**Hsc70-4 (Heat shock protein cognate 4), Apis mellifera**

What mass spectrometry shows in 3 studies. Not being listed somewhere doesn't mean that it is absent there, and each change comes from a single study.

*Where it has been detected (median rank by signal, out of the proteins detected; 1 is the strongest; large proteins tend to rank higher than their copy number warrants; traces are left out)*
whole body — no. 55 of 1700 (1 study)
sperm — no. 120 of 3400 (1 study)
venom — no. 71 of 450 (1 study)